## ASPG, Asparaginase in Gallus gallus

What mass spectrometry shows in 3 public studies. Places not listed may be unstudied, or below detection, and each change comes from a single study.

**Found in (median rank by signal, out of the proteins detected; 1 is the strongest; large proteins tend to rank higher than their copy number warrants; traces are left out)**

- liver [#2200 of 5300 (1 study)]
- bursa of Fabricius (Gallus gallus with Reticuloendotheliosis virus) [#2400 of 5600 (1 study)]
- chondrogenic micromass culture [#3600 of 5900 (1 study)]

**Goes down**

- day 15 vs day 1 of chondrogenic culture [chondrogenic micromass cultures from chicken embryonic limb bud chondroprogenitor cells]: 2.4x (n=3)
- day 6 vs day 1 of chondrogenic culture [chondrogenic micromass cultures from chicken embryonic limb bud chondroprogenitor cells]: 2.3x (n=3)